== I79_008707 – H1.2 linker histone, cluster member, Cricetulus griseus ==

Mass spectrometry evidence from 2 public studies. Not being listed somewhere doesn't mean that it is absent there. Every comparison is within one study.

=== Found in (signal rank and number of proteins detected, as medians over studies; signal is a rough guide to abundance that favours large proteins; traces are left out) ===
• CHO-K1 cells	no. 420 of 910 (1 study)

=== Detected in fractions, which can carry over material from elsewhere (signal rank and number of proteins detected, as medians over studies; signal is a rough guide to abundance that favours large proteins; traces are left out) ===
• CHO cells, subcellular fractions pooled	no. 660 of 4600 (1 study)

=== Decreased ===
• CHO-K1 cells from 2 L bioreactor fed-batch cultivations; day 7 vs day 3 of fed-batch cultivation: 3x (n=3)